Ctr9 – RNA polymerase-associated protein CTR9 homolog in Rattus norvegicus [G3V897]

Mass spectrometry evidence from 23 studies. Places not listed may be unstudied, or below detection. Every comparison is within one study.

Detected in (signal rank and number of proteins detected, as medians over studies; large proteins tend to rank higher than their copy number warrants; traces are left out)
* R28 cells — #480 of 4200 (1 study)
* heart primordium — #1400 of 7200 (1 study)
* primitive heart tube — #1500 of 7100 (1 study)
* INS-1E cells — #2000 of 10000 (1 study)
* thymus — #1500 of 3800 (1 study)
* cardiomyocytes — #2100 of 5500 (1 study)
* neurointermediate lobe of pituitary — #2500 of 7400 (2 studies, 2300 to 2700)
* INS-1 cells — #2100 of 5000 (1 study)
* astrocytes — #2200 of 3700 (1 study)
* RCS cells — #2100 of 3400 (1 study)
* bone marrow mesenchymal stromal cells — #3200 of 7300 (1 study)
* liver — #2600 of 4600 (3 studies, 1600 to 3700)
* Sertoli cells — #2700 of 4400 (1 study)
* heart — #3400 of 6500 (2 studies, 3200 to 3500)
* kidney — #3700 of 7600 (2 studies, 3600 to 3800)
* cultured neuronal cells — #3400 of 6300 (1 study)
* NR8383 cells — #3600 of 6000 (1 study)
* hippocampus — #4400 of 7300 (2 studies, 3800 to 5100)
* spinal cord — #4600 of 7100 (1 study)

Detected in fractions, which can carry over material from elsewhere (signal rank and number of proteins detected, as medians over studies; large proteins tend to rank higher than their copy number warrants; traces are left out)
* INS-1E cells, nucleus — #570 of 9300 (1 study)
* INS-1E cells, membranes — #1100 of 9300 (1 study)

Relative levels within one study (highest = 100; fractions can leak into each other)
* fractions of INS-1E cells: nucleus 100, membranes 27, whole 13, cytoplasm 2

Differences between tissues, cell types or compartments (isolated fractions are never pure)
* cytoplasm vs total lysate — Rattus norvegicus INS-1E cells — 11× lower (n=3)
* membrane fraction vs total lysate — Rattus norvegicus INS-1E cells — 1.7× higher (n=3)
* nucleus vs total lysate — Rattus norvegicus INS-1E cells — 7.3× higher (n=3)

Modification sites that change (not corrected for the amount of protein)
* S970 phosphorylation (G3V897): myocardial hypertrophy and fibrosis model vs control — rat cardiac cells in an in vitro model of myocardial hypertrophy and fibrosis — 1.6× lower (n=3)